Canis lupus LRG1 Leucine rich alpha-2-glycoprotein 1

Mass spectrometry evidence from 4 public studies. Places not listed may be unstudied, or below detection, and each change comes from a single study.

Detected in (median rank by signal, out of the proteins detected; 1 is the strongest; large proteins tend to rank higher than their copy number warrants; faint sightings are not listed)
cerebrospinal fluid: rank 52 of 1000 (1 study)
blood plasma: rank 66 of 220 (1 study)
mammary tumor: rank 340 of 2000 (1 study)

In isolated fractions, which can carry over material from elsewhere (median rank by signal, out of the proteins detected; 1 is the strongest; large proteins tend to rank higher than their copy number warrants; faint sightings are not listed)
cerebrospinal fluid, depleted of abundant proteins: rank 70 of 1100 (1 study)
cerebrospinal fluid, SEC fraction 5: rank 140 of 1200 (1 study)
cerebrospinal fluid, extracellular vesicles: rank 200 of 1300 (1 study)

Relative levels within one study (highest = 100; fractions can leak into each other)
fractions of cerebrospinal fluid: whole 100, depleted of abundant proteins 85, SEC fraction 5 18, extracellular vesicles 14, down to SEC fraction 4 1

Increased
uncomplicated babesiosis vs healthy, in serum of domestic dogs: 1.4x (n=18)
complicated babesiosis vs healthy, in serum of domestic dogs: 1.5x (n=14)

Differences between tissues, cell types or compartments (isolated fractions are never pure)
SEC fraction 3 (EV-enriched) vs intact CSF, in pooled cerebrospinal fluid from dogs: 7.7x lower (n=3)
SEC fraction 3 vs SEC fraction 4, in pooled cerebrospinal fluid from dogs: 7.8x higher (n=3)